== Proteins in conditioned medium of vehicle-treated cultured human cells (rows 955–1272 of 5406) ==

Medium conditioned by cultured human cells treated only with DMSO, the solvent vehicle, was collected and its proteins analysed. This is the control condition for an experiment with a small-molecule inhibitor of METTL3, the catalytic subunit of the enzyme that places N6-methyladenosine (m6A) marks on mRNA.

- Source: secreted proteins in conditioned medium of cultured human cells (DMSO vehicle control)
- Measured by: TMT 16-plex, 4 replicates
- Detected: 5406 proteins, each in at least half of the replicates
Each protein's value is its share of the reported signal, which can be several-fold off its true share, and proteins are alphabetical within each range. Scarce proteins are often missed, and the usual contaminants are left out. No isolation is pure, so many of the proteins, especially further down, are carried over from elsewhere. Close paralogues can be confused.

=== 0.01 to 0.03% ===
gene name	known location
ACADM	mitochondrion
ACOT1	cytoplasm and cytosol
ACOT7	cytoplasm and cytosol
ACSL5	mitochondrion and endoplasmic reticulum
ACY1	cytoplasm
ACYP2	
ADAMTS1	secreted and extracellular space
ADGRE5	cell membrane and secreted
ADI1	cytoplasm and nucleus
AFG3L2	mitochondrion
AGR2	secreted and endoplasmic reticulum
AIMP1	nucleus and cytoplasm
ALAD	cytoplasm and cytosol
ALDH18A1	mitochondrion
ALDH7A1	cytoplasm and cytosol
ALDH9A1	cytoplasm and cytosol
ALYREF	nucleus and cytoplasm
ANXA11	cytoplasm and melanosome
AREG	membrane
ARHGAP1	cytoplasm
ARPC1A	cytoplasm and cytoskeleton
ARPC5	cytoplasm and cytoskeleton
ASNS	
ATP2B4	cell membrane and cell projection
ATP5PO	mitochondrion
ATP6V1A	cytoplasm and cytosol
ATP6V1B2	apical cell membrane and melanosome
ATP6V1C1	cytoplasmic vesicle and secretory vesicle
BANF1	nucleus and chromosome
BUB3	nucleus and chromosome
CCDC47	endoplasmic reticulum and rough endoplasmic reticulum membrane
CFP	secreted
CHID1	secreted and lysosome
CHST11	Golgi
CHST14	Golgi
CLTB	cytoplasmic vesicle membrane and membrane
CMPK1	nucleus and cytoplasm
COL5A1	secreted and extracellular space
CPNE1	nucleus and cytoplasm
CPSF6	nucleus and nucleoplasm
CPT1A	mitochondrion
CRYZ	cytoplasm
CSRP1	nucleus
CSTF1	nucleus
CTSL3P	
CTSV	lysosome
CUL2	nucleus
CUL4A	
CYB5R3	endoplasmic reticulum and mitochondrion
CYRIB	membrane and mitochondrion
DBN1	cytoplasm and cell projection
DDOST	endoplasmic reticulum
DDX21	nucleus and nucleolus
DDX46	nucleus and cajal body
DEK	nucleus
DIAPH1	cell membrane and cell projection
DNAJA2	membrane
DNAJB1	cytoplasm and nucleus
DNM1	cell membrane and membrane
DNMT1	nucleus
DSP	cell junction and desmosome
DST	cytoplasm and cytoskeleton
DTD1	nucleus and cytoplasm
DUT	nucleus and mitochondrion
DYSF	cell membrane and sarcolemma
ECE1	cell membrane
ECH1	mitochondrion and peroxisome
EIF3K	nucleus and cytoplasm
EIF4B	
EPB41L2	cytoplasm and cytoskeleton
EPDR1	lysosome and secreted
ETFB	mitochondrion
FAH	
FARSB	cytoplasm
FLII	nucleus and cytoplasm
FMNL1	cytoplasm and cell membrane
FST	secreted and nucleus
FUBP3	nucleus
FUT8	Golgi
GAS6	secreted
GET3	cytoplasm and endoplasmic reticulum
GMPR2	
GNAS	cell membrane
GOLGA4	cytoplasm and Golgi
GPD2	mitochondrion
GUSB	lysosome
HGS	cytoplasm and early endosome membrane
HIBCH	mitochondrion
HINT1	cytoplasm and nucleus
HLA-H	cell membrane
HMGA1	nucleus and chromosome
HMOX2	microsome membrane and endoplasmic reticulum
HYI	
IFI16	nucleus and cytoplasm
IFIT1	cytoplasm
IFIT3	cytoplasm and mitochondrion
IGFBP3	secreted and nucleus
IPO9	cytoplasm and nucleus
ISG15	cytoplasm and secreted
KHDRBS3	nucleus
KLC1	cell projection and growth cone
KPNA2	cytoplasm and nucleus
LETM1	mitochondrion
LOXL4	secreted and extracellular space
LRPAP1	rough endoplasmic reticulum lumen and endoplasmic reticulum
LRRFIP1	nucleus and cytoplasm
MAN1A1	Golgi
MAN1B1	endoplasmic reticulum
MAN2B2	secreted
MAPK14	cytoplasm and nucleus
MAT2B	
MCM3	nucleus and chromosome
MCTS1	cytoplasm
MDK	secreted
ME1	cytoplasm
MFGE8	membrane and secreted
MGAT2	Golgi
MICA	cell membrane and cytoplasm
MKRN2	cytoplasm and nucleus
MRPL1	mitochondrion
MTDH	endoplasmic reticulum and nucleus
NAA15	cytoplasm and nucleus
NAGLU	lysosome
NAP1L1	nucleus and melanosome
NCSTN	membrane and cytoplasmic vesicle membrane
NECTIN2	cell membrane
NEO1	cell membrane
NPLOC4	cytoplasm and cytosol
NRG1	cell membrane and secreted
NUDT21	nucleus and cytoplasm
NUTF2	cytoplasm and cytosol
OAT	mitochondrion
OPTN	cytoplasm and perinuclear region
OSMR	membrane
PBDC1	
PCK2	mitochondrion
PDHA1	mitochondrion
PDLIM1	cytoplasm and cytoskeleton
PFAS	cytoplasm
PFKL	cytoplasm
PGLS	cytoplasm
PIN1	nucleus and cytoplasm
PLXNA1	cell membrane
POGLUT3	endoplasmic reticulum
PPP2CA	cytoplasm and nucleus
PPP2CB	cytoplasm and nucleus
PRKACB	cytoplasm and cell membrane
PRKAR1A	cell membrane
PSMD13	
PSMD5	
PTK2	cell junction and focal adhesion
PTPA	cytoplasm and nucleus
PTPN1	endoplasmic reticulum
PTPRK	cell junction and adherens junction
PUF60	nucleus
QPCT	secreted
QSOX2	membrane and secreted
RAB21	endoplasmic reticulum and Golgi
RAB5B	cell membrane and early endosome membrane
RAD50	nucleus and chromosome
RALY	nucleus
RANBP2	nucleus and nuclear pore complex
RAP1A	cell membrane and cytoplasm
RAP1B	cell membrane and cytoplasm
RCC1	nucleus and chromosome
RPA1	nucleus and pml body
RPL12	cytoplasm
RPL30	cytoplasm
RPL35A	cytoplasm
RPL37	cytoplasm
RPL6	cytoplasm and cytosol
RPL8	cytoplasm
RPLP0	nucleus and cytoplasm
RPS10	cytoplasm and nucleus
RPS11	cytoplasm and nucleus
RPS15A	cytoplasm and nucleus
RPS18	cytoplasm
RPS20	cytoplasm
RPS27	cytoplasm and nucleus
RPS5	cytoplasm and nucleus
RPS6	cytoplasm and nucleus
SAFB	nucleus
SEPTIN2	cytoplasm and cytoskeleton
SFXN1	mitochondrion
SGSH	lysosome
SLC16A3	cell membrane and basolateral cell membrane
SLC1A5	cell membrane and melanosome
SLC25A24	mitochondrion
SMC1A	nucleus and chromosome
SMC3	nucleus and chromosome
SMS	
SNRPB	cytoplasm and cytosol
SNRPB2	nucleus
SNRPD2	cytoplasm and cytosol
SQOR	mitochondrion
SRP68	cytoplasm and nucleus
SRPRA	endoplasmic reticulum
SRSF1	cytoplasm and nucleus
SRSF2	nucleus and nucleoplasm
SRSF4	nucleus
SSB	nucleus
STK10	cell membrane
SUCLG2	mitochondrion
SUGT1	cytoplasm and nucleus
SUPT16H	nucleus and chromosome
TBCB	cytoplasm and cytoskeleton
TCOF1	nucleus and nucleolus
TECR	endoplasmic reticulum
THBS2	
TINAGL1	secreted
TMED10	endoplasmic reticulum and Golgi
TMED2	cytoplasmic vesicle membrane and cytoplasmic vesicle
TMED9	endoplasmic reticulum and Golgi
TMEM43	endoplasmic reticulum and nucleus
TNPO1	cytoplasm and nucleus
TOR1AIP1	nucleus
TPD52L2	
TWSG1	secreted
TXNDC12	endoplasmic reticulum
TXNRD3	cytoplasm and nucleus
UBA3	
UBE2M	
UBLCP1	nucleus
UFL1	endoplasmic reticulum and cytoplasm
UROD	cytoplasm and cytosol
USP10	cytoplasm and nucleus
UTRN	postsynaptic cell membrane and cytoplasm
VAPB	endoplasmic reticulum
VDAC2	mitochondrion and membrane
WDR82	nucleus and chromosome
WWC2	cytoplasm and cytosol
XRN2	nucleus and nucleolus
YARS1	cytoplasm and nucleus
YBX1	cytoplasm and nucleus
YIPF3	cell membrane and cytoplasm

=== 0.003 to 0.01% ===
symbol	known location
ABCE1	cytoplasm and mitochondrion
ABHD10	mitochondrion
ADAM9	cell membrane and secreted
AGPS	peroxisome
ANP32A	nucleus and cytoplasm
AP1G1	Golgi and cytoplasmic vesicle
ATP5F1E	mitochondrion
BCAT1	cytoplasm
C1QBP	mitochondrion and nucleus
CARM1	nucleus and cytoplasm
CAV1	Golgi and cell membrane
CCDC50	cytoplasm
CD151	cell membrane
CD59	cell membrane and secreted
CHD4	nucleus and cytoplasm
COMT	cytoplasm and cell membrane
CRTAP	secreted and extracellular space
CSTF3	nucleus
CTBP2	nucleus and synapse
DLAT	mitochondrion
DNM1L	cytoplasm and cytosol
DPP9	cytoplasm and cytosol
ECPAS	endoplasmic reticulum and endosome
EIF3J	cytoplasm
ELOB	nucleus
ENPP1	cell membrane and basolateral cell membrane
ETFA	mitochondrion
FDX1	mitochondrion
FKBP9	endoplasmic reticulum
FRMD8	cytoplasm and cytosol
GLA	lysosome
GLCE	Golgi
GNAI3	cytoplasm and cell membrane
GOLM1	Golgi
HM13	endoplasmic reticulum and membrane
IDH3B	mitochondrion
IFIT2	cytoplasm and endoplasmic reticulum
ITGAV	cell membrane and cell junction
LACTB2	mitochondrion
LONP1	mitochondrion
LSM8	nucleus
MAP2K2	cytoplasm and membrane
MBTPS1	endoplasmic reticulum and Golgi
MCM2	nucleus and chromosome
MYH14	
NCEH1	cell membrane and microsome
NDUFV1	mitochondrion
NHERF2	endomembrane system and nucleus
NOLC1	nucleus and nucleolus
NUP205	nucleus and nuclear pore complex
OXSR1	cytoplasm
PLAUR	cell membrane and cell projection
PPA2	mitochondrion
PPIH	nucleus and cytoplasm
PRPF8	nucleus
PSMD9	
PTGES3	cytoplasm
PTPRG	membrane
PYCR1	mitochondrion
RBBP9	
RBM3	nucleus and cytoplasm
ROCK2	cytoplasm and cell membrane
RPL28	cytoplasm
RPS23	cytoplasm and cytosol
RPS27L	
SACM1L	endoplasmic reticulum and Golgi
SEC23A	cytoplasmic vesicle and copii-coated vesicle membrane
SEC63	endoplasmic reticulum
SGCE	cell membrane and sarcolemma
SMARCC2	nucleus
SRP72	cytoplasm and endoplasmic reticulum
SSR4	endoplasmic reticulum
ST13	cytoplasm
STC1	secreted
STT3A	endoplasmic reticulum
SUCLA2	mitochondrion
TIMP3	secreted and extracellular space
TMX1	endoplasmic reticulum and mitochondrion
TP53I3	
TRIP11	Golgi and cytoplasm
UBE2L3	nucleus and cytoplasm
VLDLR	cell membrane and membrane
YLPM1	nucleus